== Staphylococcus aureus clpB (Chaperone protein ClpB) ==

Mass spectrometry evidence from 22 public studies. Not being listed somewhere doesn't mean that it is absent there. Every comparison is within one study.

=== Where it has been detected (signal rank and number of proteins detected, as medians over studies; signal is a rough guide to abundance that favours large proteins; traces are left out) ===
* cultured cells  no. 250 of 1300 (19 studies, middle half 160 to 350)

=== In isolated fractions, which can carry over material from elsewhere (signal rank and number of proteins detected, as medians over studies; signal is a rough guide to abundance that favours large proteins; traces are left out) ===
* cultured cells, insoluble fraction  no. 61 of 600 (1 study)
* cultured cells, culture medium  no. 340 of 1400 (1 study)

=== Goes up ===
* secreted proteins (TCA-precipitated culture supernatant) of Staphylococcus aureus USA300 LAC grown in TSB for 5 h | xdrA mutant vs wild type, mid-exponential phase (5 h) | 2× (n=3)
* S. aureus Newman cultured in TSB | crizotinib (0.5x MIC, 2 h) vs untreated | 1.5× (n=3)
* Staphylococcus aureus NCTC 8325 cultures in exponential growth phase | 3.13 µM I16 vs DMSO, exponential phase | 1.7× (n=3)
* Staphylococcus aureus USA300 Lac (JE2) cells | 6 µM L15 (5 h) vs DMSO | 12× (n=4)
* cells of Staphylococcus aureus USA300 LAC grown in TSB | 16 h vs 3 h of growth | 3.1× (n=4)
* Staphylococcus aureus JE2 (MRSA) cultures grown on agar | growth on bovine serum vs growth on BHI | 2.3× (n=5)
* Staphylococcus aureus JE2 (MRSA) cultures grown on agar | growth in milk vs growth on BHI | 3.1× (n=5)

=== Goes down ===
* Staphylococcus aureus USA300 JE2 transposon mutants grown overnight in Todd Hewitt broth | Stk1 (pknB) disruption vs control sdrE disruption | 1.9× (n=4)
* Staphylococcus aureus cultures exposed to acidic DMEM | stp deletion vs wild type | 2.3× (n=4)
* ciprofloxacin-sensitive Staphylococcus aureus (strain NCTC 8325 background) | A549 cell infection environment vs TSB medium | 2× (n=3)
* ciprofloxacin-resistant Staphylococcus aureus (strain NCTC 8325 background) vs ciprofloxacin-sensitive Staphylococcus aureus (strain NCTC 8325 background) | ciprofloxacin-resistant vs ciprofloxacin-sensitive strain, both in TSB medium | 5.1× (n=3)
* secreted proteins from Staphylococcus aureus USA300 LAC cultures grown in TSB | 6 h vs 3 h of growth | 2.2× (n=4)
* Staphylococcus aureus USA300 JE2 cultures in BHI broth | cefazolin (16 µg/mL) vs untreated | 4.6× (n=3)

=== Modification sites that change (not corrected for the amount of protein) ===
* S326 phosphorylation (Q2FZS8): Staphylococcus aureus cultures exposed to acidic DMEM | stp deletion vs wild type | quantified only in wild type (n=4)
* S856 phosphorylation (Q2FZS8): Staphylococcus aureus cultures exposed to acidic DMEM | stp deletion vs wild type | quantified only in wild type (n=4)